# Proteome of 3D myospheres grown from primary human skeletal muscle cells (1 to 246 of 2460)

Satellite cells were isolated from vastus lateralis biopsies taken from adult volunteers before and after seven weeks of daily krill oil supplementation, expanded as myoblasts, and aggregated into three-dimensional spheres in ultra-low-attachment round-bottom wells. The spheres were then switched to a low-serum, insulin-containing medium to differentiate for ten days before harvest. This profile pools spheres from both time points, so it describes the culture model itself rather than any effect of the supplement.

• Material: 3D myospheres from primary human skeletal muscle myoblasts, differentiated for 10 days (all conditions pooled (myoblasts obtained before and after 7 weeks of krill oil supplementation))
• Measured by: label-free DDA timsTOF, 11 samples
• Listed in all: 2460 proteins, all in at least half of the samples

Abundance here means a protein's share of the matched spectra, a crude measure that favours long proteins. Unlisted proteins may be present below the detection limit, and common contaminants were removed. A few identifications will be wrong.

Plectin (PLEC) [Q15149]: 9000 ppm; Collagen alpha-3(VI) chain (COL6A3) [P12111]: 7300 ppm; Neuroblast differentiation-associated protein AHNAK (AHNAK) [Q09666]: 6500 ppm; Myosin-9 (MYH9) [P35579]: 5500 ppm; Fibrillin-1 (FBN1) [P35555]: 5500 ppm; Talin-1 (TLN1) [Q9Y490]: 5300 ppm; Cytoplasmic dynein 1 heavy chain 1 (DYNC1H1) [Q14204]: 5200 ppm; DNA-dependent protein kinase catalytic subunit (PRKDC) [P78527]: 4800 ppm; Filamin-A (FLNA) [P21333]: 4700 ppm; Fibronectin (FN1) [P02751]: 4600 ppm; Vimentin (VIM) [P08670]: 4100 ppm; Pyruvate kinase PKM (PKM) [P14618]: 4000 ppm; Basement membrane-specific heparan sulfate proteoglycan core protein (HSPG2) [P98160]: 3900 ppm; ATP synthase F(1) complex subunit beta, mitochondrial (ATP5F1B) [P06576]: 3700 ppm; 60 kDa heat shock protein, mitochondrial (HSPD1) [P10809]: 3600 ppm; Clathrin heavy chain 1 (CLTC) [Q00610]: 3600 ppm.
Prolow-density lipoprotein receptor-related protein 1 (LRP1) [Q07954]: 3300 ppm; Actin, cytoplasmic 1 (ACTB) [P60709]: 3300 ppm; Trifunctional enzyme subunit alpha, mitochondrial (HADHA) [P40939]: 3200 ppm; Glyceraldehyde-3-phosphate dehydrogenase (GAPDH) [P04406]: 3200 ppm; Endoplasmic reticulum chaperone BiP (HSPA5) [P11021]: 3100 ppm; Leucine-rich PPR motif-containing protein, mitochondrial (LRPPRC) [P42704]: 3100 ppm; Myoferlin (MYOF) [Q9NZM1]: 3100 ppm; Aminopeptidase N (ANPEP) [P15144]: 2900 ppm; Endoplasmin (HSP90B1) [P14625]: 2900 ppm; Spectrin beta chain, non-erythrocytic 1 (SPTBN1) [Q01082]: 2700 ppm; Transforming growth factor-beta-induced protein ig-h3 (TGFBI) [Q15582]: 2700 ppm; Elongation factor 2 (EEF2) [P13639]: 2700 ppm; Stress-70 protein, mitochondrial (HSPA9) [P38646]: 2700 ppm; Spectrin alpha chain, non-erythrocytic 1 (SPTAN1) [Q13813]: 2600 ppm; Filamin-C (FLNC) [Q14315]: 2600 ppm; Collagen alpha-1(VI) chain (COL6A1) [P12109]: 2600 ppm.
Ras GTPase-activating-like protein IQGAP1 (IQGAP1) [P46940]: 2500 ppm; Prelamin-A/C (LMNA) [P02545]: 2400 ppm; Tubulin beta chain (TUBB) [P07437]: 2400 ppm; Annexin A6 (ANXA6) [P08133]: 2300 ppm; Annexin A2 (ANXA2) [P07355]: 2300 ppm; Transitional endoplasmic reticulum ATPase (VCP) [P55072]: 2300 ppm; Protein disulfide-isomerase A3 (PDIA3) [P30101]: 2300 ppm; Heat shock cognate 71 kDa protein (HSPA8) [P11142]: 2300 ppm; Alpha-enolase (ENO1) [P06733]: 2300 ppm; Major vault protein (MVP) [Q14764]: 2200 ppm; Alpha-actinin-4 (ACTN4) [O43707]: 2100 ppm; Coatomer subunit alpha (COPA) [P53621]: 2100 ppm; Cytoskeleton-associated protein 4 (CKAP4) [Q07065]: 2100 ppm; Heat shock protein HSP 90-alpha (HSP90AA1) [P07900]: 2100 ppm; Sulfide:quinone oxidoreductase, mitochondrial (SQOR) [Q9Y6N5]: 2100 ppm; Protein disulfide-isomerase (P4HB) [P07237]: 2000 ppm.
Neutral alpha-glucosidase AB (GANAB) [Q14697]: 2000 ppm; Tenascin (TNC) [P24821]: 2000 ppm, detected in 9 of 11; Hexokinase-1 (HK1) [P19367]: 2000 ppm; Aconitate hydratase, mitochondrial (ACO2) [Q99798]: 2000 ppm; Protein disulfide-isomerase A4 (PDIA4) [P13667]: 2000 ppm; Sarcoplasmic/endoplasmic reticulum calcium ATPase 2 (ATP2A2) [P16615]: 1900 ppm; Staphylococcal nuclease domain-containing protein 1 (SND1) [Q7KZF4]: 1900 ppm; Coatomer subunit beta (COPB1) [P53618]: 1900 ppm; NADH-cytochrome b5 reductase 3 (CYB5R3) [P00387]: 1900 ppm; Dihydropyrimidinase-related protein 2 (DPYSL2) [Q16555]: 1900 ppm; Interleukin enhancer-binding factor 3 (ILF3) [Q12906]: 1900 ppm; Non-selective voltage-gated ion channel VDAC1 (VDAC1) [P21796]: 1900 ppm; Trifunctional enzyme subunit beta, mitochondrial (HADHB) [P55084]: 1800 ppm; Very long-chain specific acyl-CoA dehydrogenase, mitochondrial (ACADVL) [P49748]: 1800 ppm; ATP synthase F(1) complex subunit alpha, mitochondrial (ATP5F1A) [P25705]: 1800 ppm; Elongation factor 1-alpha 1 (EEF1A1) [P68104]: 1800 ppm.
Early endosome antigen 1 (EEA1) [Q15075]: 1800 ppm; Elongation factor Tu, mitochondrial (TUFM) [P49411]: 1800 ppm; Vigilin (HDLBP) [Q00341]: 1800 ppm; MICOS complex subunit MIC60 (IMMT) [Q16891]: 1800 ppm; Cathepsin D (CTSD) [P07339]: 1800 ppm; Nucleolin (NCL) [P19338]: 1800 ppm; Moesin (MSN) [P26038]: 1800 ppm; Tubulin alpha-1B chain (TUBA1B) [P68363]: 1800 ppm; Unconventional myosin-Ic (MYO1C) [O00159]: 1800 ppm; Phosphoglycerate kinase 1 (PGK1) [P00558]: 1700 ppm; Annexin A5 (ANXA5) [P08758]: 1700 ppm; BOS complex subunit NOMO1 (NOMO1) [Q15155]: 1700 ppm; Glycerol-3-phosphate dehydrogenase, mitochondrial (GPD2) [P43304]: 1700 ppm; EH domain-containing protein 2 (EHD2) [Q9NZN4]: 1700 ppm; NAD(P) transhydrogenase, mitochondrial (NNT) [Q13423]: 1700 ppm; Rab GDP dissociation inhibitor beta (GDI2) [P50395]: 1600 ppm.
T-complex protein 1 subunit eta (CCT7) [Q99832]: 1600 ppm; Alpha-actinin-1 (ACTN1) [P12814]: 1600 ppm; Prenylcysteine oxidase 1 (PCYOX1) [Q9UHG3]: 1600 ppm; UDP-glucose:glycoprotein glucosyltransferase 1 (UGGT1) [Q9NYU2]: 1600 ppm; Ubiquitin-like modifier-activating enzyme 1 (UBA1) [P22314]: 1600 ppm; Nicotinamide phosphoribosyltransferase (NAMPT) [P43490]: 1600 ppm; Serine protease HTRA1 (HTRA1) [Q92743]: 1600 ppm; Collagen alpha-2(VI) chain (COL6A2) [P12110]: 1600 ppm; ATP-dependent RNA helicase A (DHX9) [Q08211]: 1600 ppm; Coatomer subunit gamma-1 (COPG1) [Q9Y678]: 1500 ppm; X-ray repair cross-complementing protein 6 (XRCC6) [P12956]: 1500 ppm; Ribosome-binding protein 1 (RRBP1) [Q9P2E9]: 1500 ppm; T-complex protein 1 subunit gamma (CCT3) [P49368]: 1500 ppm; Enoyl-CoA hydratase, mitochondrial (ECHS1) [P30084]: 1500 ppm; Dolichyl-diphosphooligosaccharide--protein glycosyltransferase subunit 1 (RPN1) [P04843]: 1500 ppm; Lamin-B2 (LMNB2) [Q03252]: 1500 ppm.
Perilipin-2 (PLIN2) [Q99541]: 1500 ppm; Bifunctional purine biosynthesis protein ATIC (ATIC) [P31939]: 1500 ppm; Fructose-bisphosphate aldolase A (ALDOA) [P04075]: 1500 ppm; Peroxisomal multifunctional enzyme type 2 (HSD17B4) [P51659]: 1500 ppm; Ribonuclease inhibitor (RNH1) [P13489]: 1500 ppm; Fumarate hydratase, mitochondrial (FH) [P07954]: 1500 ppm; Serpin H1 (SERPINH1) [P50454]: 1500 ppm; Dipeptidyl peptidase 4 (DPP4) [P27487]: 1400 ppm; AP-2 complex subunit alpha-1 (AP2A1) [O95782]: 1400 ppm; Annexin A1 (ANXA1) [P04083]: 1400 ppm; U5 small nuclear ribonucleoprotein 200 kDa helicase (SNRNP200) [O75643]: 1400 ppm; 3-hydroxyacyl-CoA dehydrogenase type-2 (HSD17B10) [Q99714]: 1400 ppm; Hypoxia up-regulated protein 1 (HYOU1) [Q9Y4L1]: 1400 ppm; Dolichyl-diphosphooligosaccharide--protein glycosyltransferase subunit 2 (RPN2) [P04844]: 1400 ppm; Sodium/potassium-transporting ATPase subunit alpha-1 (ATP1A1) [P05023]: 1400 ppm; Coatomer subunit beta' (COPB2) [P35606]: 1400 ppm.
Cullin-associated NEDD8-dissociated protein 1 (CAND1) [Q86VP6]: 1400 ppm; 3-ketoacyl-CoA thiolase, mitochondrial (ACAA2) [P42765]: 1400 ppm; NADH-ubiquinone oxidoreductase 75 kDa subunit, mitochondrial (NDUFS1) [P28331]: 1400 ppm; Procollagen-lysine,2-oxoglutarate 5-dioxygenase 1 (PLOD1) [Q02809]: 1400 ppm; Glycogen phosphorylase, brain form (PYGB) [P11216]: 1400 ppm; Malate dehydrogenase, mitochondrial (MDH2) [P40926]: 1400 ppm; 2-oxoglutarate dehydrogenase complex component E1 (OGDH) [Q02218]: 1400 ppm; Bifunctional glutamate/proline--tRNA ligase (EPRS1) [P07814]: 1400 ppm; ADP/ATP translocase 2 (SLC25A5) [P05141]: 1400 ppm; Prosaposin (PSAP) [P07602]: 1300 ppm; Plasma membrane calcium-transporting ATPase 4 (ATP2B4) [P23634]: 1300 ppm; Gelsolin (GSN) [P06396]: 1300 ppm; Fibulin-2 (FBLN2) [P98095]: 1300 ppm; T-complex protein 1 subunit delta (CCT4) [P50991]: 1300 ppm; Glutamate dehydrogenase 1, mitochondrial (GLUD1) [P00367]: 1300 ppm; UDP-glucose 6-dehydrogenase (UGDH) [O60701]: 1300 ppm.
Heat shock 70 kDa protein 4 (HSPA4) [P34932]: 1300 ppm; T-complex protein 1 subunit epsilon (CCT5) [P48643]: 1300 ppm; Heat shock protein HSP 90-beta (HSP90AB1) [P08238]: 1300 ppm; Succinate dehydrogenase [ubiquinone] flavoprotein subunit, mitochondrial (SDHA) [P31040]: 1300 ppm; T-complex protein 1 subunit beta (CCT2) [P78371]: 1300 ppm; Synaptic vesicle membrane protein VAT-1 homolog (VAT1) [Q99536]: 1300 ppm; Vinculin (VCL) [P18206]: 1300 ppm; Serine hydroxymethyltransferase, mitochondrial (SHMT2) [P34897]: 1300 ppm; Mitochondrial proton/calcium exchanger protein (LETM1) [O95202]: 1300 ppm; Heterogeneous nuclear ribonucleoprotein U-like protein 2 (HNRNPUL2) [Q1KMD3]: 1300 ppm; Long-chain-fatty-acid--CoA ligase 4 (ACSL4) [O60488]: 1300 ppm; Cation-independent mannose-6-phosphate receptor (IGF2R) [P11717]: 1300 ppm; Electrogenic aspartate/glutamate antiporter SLC25A12, mitochondrial (SLC25A12) [O75746]: 1200 ppm; Eukaryotic initiation factor 4A-I (EIF4A1) [P60842]: 1200 ppm; Delta-1-pyrroline-5-carboxylate synthase (ALDH18A1) [P54886]: 1200 ppm; Calnexin (CANX) [P27824]: 1200 ppm.
Heat shock 70 kDa protein 1A (HSPA1A) [P0DMV8]: 1200 ppm; Caveolae-associated protein 1 (CAVIN1) [Q6NZI2]: 1200 ppm; Laminin subunit gamma-1 (LAMC1) [P11047]: 1200 ppm; Lamin-B1 (LMNB1) [P20700]: 1200 ppm; Extended synaptotagmin-1 (ESYT1) [Q9BSJ8]: 1200 ppm; V-type proton ATPase catalytic subunit A (ATP6V1A) [P38606]: 1200 ppm; Triosephosphate isomerase (TPI1) [P60174]: 1200 ppm; Protein transport protein Sec23A (SEC23A) [Q15436]: 1200 ppm; Isoleucine--tRNA ligase, mitochondrial (IARS2) [Q9NSE4]: 1200 ppm; Integrin alpha-V (ITGAV) [P06756]: 1200 ppm; Nucleoprotein TPR (TPR) [P12270]: 1200 ppm; Lon protease homolog, mitochondrial (LONP1) [P36776]: 1200 ppm; Neprilysin (MME) [P08473]: 1200 ppm; Citrate synthase, mitochondrial (CS) [O75390]: 1200 ppm; Importin-5 (IPO5) [O00410]: 1200 ppm; Stomatin-like protein 2, mitochondrial (STOML2) [Q9UJZ1]: 1200 ppm.
Perilipin-3 (PLIN3) [O60664]: 1200 ppm; Programmed cell death 6-interacting protein (PDCD6IP) [Q8WUM4]: 1200 ppm; Cathepsin B (CTSB) [P07858]: 1100 ppm; Heterogeneous nuclear ribonucleoprotein U (HNRNPU) [Q00839]: 1100 ppm; L-lactate dehydrogenase A chain (LDHA) [P00338]: 1100 ppm; Adenylyl cyclase-associated protein 1 (CAP1) [Q01518]: 1100 ppm; Heterogeneous nuclear ribonucleoprotein K (HNRNPK) [P61978]: 1100 ppm; Heterogeneous nuclear ribonucleoprotein A3 (HNRNPA3) [P51991]: 1100 ppm; Transketolase (TKT) [P29401]: 1100 ppm; Aldo-keto reductase family 1 member C1 (AKR1C1) [Q04828]: 1100 ppm; WD repeat-containing protein 1 (WDR1) [O75083]: 1100 ppm; Mitochondrial adenyl nucleotide antiporter SLC25A24 (SLC25A24) [Q6NUK1]: 1100 ppm; Peroxiredoxin-6 (PRDX6) [P30041]: 1100 ppm; T-complex protein 1 subunit theta (CCT8) [P50990]: 1100 ppm; Large ribosomal subunit protein uL4 (RPL4) [P36578]: 1100 ppm; T-complex protein 1 subunit alpha (TCP1) [P17987]: 1100 ppm.
Sushi repeat-containing protein SRPX (SRPX) [P78539]: 1100 ppm; Aldo-keto reductase family 1 member B1 (AKR1B1) [P15121]: 1100 ppm; Superoxide dismutase [Mn], mitochondrial (SOD2) [P04179]: 1100 ppm; Isoleucine--tRNA ligase, cytoplasmic (IARS1) [P41252]: 1100 ppm; Catechol O-methyltransferase (COMT) [P21964]: 1100 ppm; Signal transducer and activator of transcription 1-alpha/beta (STAT1) [P42224]: 1100 ppm; Beta-galactosidase (GLB1) [P16278]: 1100 ppm; Ras-related protein Rab-7a (RAB7A) [P51149]: 1100 ppm; Prolyl endopeptidase FAP (FAP) [Q12884]: 1100 ppm; Peptidyl-prolyl cis-trans isomerase A (PPIA) [P62937]: 1100 ppm; Glucose-6-phosphate 1-dehydrogenase (G6PD) [P11413]: 1100 ppm; Procollagen-lysine,2-oxoglutarate 5-dioxygenase 2 (PLOD2) [O00469]: 1100 ppm; Probable ATP-dependent RNA helicase DDX17 (DDX17) [Q92841]: 1100 ppm; Tubulin beta-6 chain (TUBB6) [Q9BUF5]: 1100 ppm; Nucleophosmin (NPM1) [P06748]: 1100 ppm; Aldehyde dehydrogenase, mitochondrial (ALDH2) [P05091]: 1100 ppm.
Heterogeneous nuclear ribonucleoproteins A2/B1 (HNRNPA2B1) [P22626]: 1100 ppm; Pre-mRNA-processing-splicing factor 8 (PRPF8) [Q6P2Q9]: 1000 ppm; Actin-related protein 2 (ACTR2) [P61160]: 1000 ppm; Protein PML (PML) [P29590]: 1000 ppm; Dolichyl-diphosphooligosaccharide--protein glycosyltransferase 48 kDa subunit (DDOST) [P39656]: 1000 ppm; Microtubule-associated protein 1B (MAP1B) [P46821]: 1000 ppm; Transmembrane emp24 domain-containing protein 10 (TMED10) [P49755]: 1000 ppm; Succinyl-CoA:3-ketoacid coenzyme A transferase 1, mitochondrial (OXCT1) [P55809]: 1000 ppm; ATP-citrate synthase (ACLY) [P53396]: 1000 ppm; 4-trimethylaminobutyraldehyde dehydrogenase (ALDH9A1) [P49189]: 1000 ppm; Golgi apparatus protein 1 (GLG1) [Q92896]: 1000 ppm; ATP-dependent RNA helicase DDX1 (DDX1) [Q92499]: 1000 ppm; Heterogeneous nuclear ribonucleoprotein Q (SYNCRIP) [O60506]: 1000 ppm; Polypyrimidine tract-binding protein 1 (PTBP1) [P26599]: 1000 ppm; Aspartyl/asparaginyl beta-hydroxylase (ASPH) [Q12797]: 1000 ppm; Integrin beta-1 (ITGB1) [P05556]: 1000 ppm.
Liver carboxylesterase 1 (CES1) [P23141]: 1000 ppm, detected in 10 of 11; Cytochrome b-c1 complex subunit 2, mitochondrial (UQCRC2) [P22695]: 1000 ppm; Long-chain-fatty-acid--CoA ligase 1 (ACSL1) [P33121]: 1000 ppm; Heterogeneous nuclear ribonucleoprotein M (HNRNPM) [P52272]: 1000 ppm; Glucose-6-phosphate isomerase (GPI) [P06744]: 1000 ppm; Mitochondrial 10-formyltetrahydrofolate dehydrogenase (ALDH1L2) [Q3SY69]: 1000 ppm; Heterogeneous nuclear ribonucleoprotein L (HNRNPL) [P14866]: 1000 ppm; Alpha-aminoadipic semialdehyde dehydrogenase (ALDH7A1) [P49419]: 1000 ppm; Guanine nucleotide-binding protein G(I)/G(S)/G(T) subunit beta-1 (GNB1) [P62873]: 1000 ppm; 26S proteasome non-ATPase regulatory subunit 2 (PSMD2) [Q13200]: 1000 ppm; Nucleolar protein 56 (NOP56) [O00567]: 1000 ppm; Poly(rC)-binding protein 1 (PCBP1) [Q15365]: 1000 ppm; Laminin subunit beta-1 (LAMB1) [P07942]: 990 ppm; Alpha-centractin (ACTR1A) [P61163]: 990 ppm; Polyadenylate-binding protein 1 (PABPC1) [P11940]: 990 ppm; 2,4-dienoyl-CoA reductase [(3E)-enoyl-CoA-producing], mitochondrial (DECR1) [Q16698]: 990 ppm.
Peptidyl-prolyl cis-trans isomerase FKBP10 (FKBP10) [Q96AY3]: 990 ppm; ATPase family AAA domain-containing protein 3A (ATAD3A) [Q9NVI7]: 980 ppm; ADP-ribosylation factor 4 (ARF4) [P18085]: 980 ppm; Syntenin-1 (SDCBP) [O00560]: 980 ppm; Arginine--tRNA ligase, cytoplasmic (RARS1) [P54136]: 980 ppm; Apoptosis-inducing factor 1, mitochondrial (AIFM1) [O95831]: 970 ppm; EMILIN-1 (EMILIN1) [Q9Y6C2]: 970 ppm; Dihydrolipoyllysine-residue acetyltransferase component of pyruvate dehydrogenase complex, mitochondrial (DLAT) [P10515]: 970 ppm; X-ray repair cross-complementing protein 5 (XRCC5) [P13010]: 970 ppm; 6-phosphogluconate dehydrogenase, decarboxylating (PGD) [P52209]: 970 ppm; Actin, alpha skeletal muscle (ACTA1) [P68133]: 970 ppm; Alpha-soluble NSF attachment protein (NAPA) [P54920]: 970 ppm; Prolyl 4-hydroxylase subunit alpha-2 (P4HA2) [O15460]: 960 ppm; L-lactate dehydrogenase B chain (LDHB) [P07195]: 960 ppm; Phosphoglycerate mutase 1 (PGAM1) [P18669]: 960 ppm; Pyruvate dehydrogenase E1 component subunit beta, mitochondrial (PDHB) [P11177]: 960 ppm.
Sideroflexin-3 (SFXN3) [Q9BWM7]: 960 ppm; Nucleolar protein 58 (NOP58) [Q9Y2X3]: 950 ppm; Flotillin-1 (FLOT1) [O75955]: 950 ppm; Transcription intermediary factor 1-beta (TRIM28) [Q13263]: 950 ppm; Actin-related protein 3 (ACTR3) [P61158]: 940 ppm; Ras-related protein Rab-14 (RAB14) [P61106]: 940 ppm.

Large structural and extracellular matrix proteins lead the list, including plectin, AHNAK, collagen VI chains, fibrillin-1, fibronectin, perlecan and tenascin, alongside non-muscle myosin-9, vimentin and filamin-A. This matrix-rich, partly fibroblast-like character is common in primary muscle cell cultures, and counting spectra also tends to favour very large proteins. Muscle filamin-C is present, but mature sarcomeric proteins do not appear among the most abundant entries, which fits cells that are still relatively immature. Values are each protein's share of all spectra, not absolute amounts. The replicates come from only five donors, each contributing spheres from before and after supplementation, so they are not independent individuals.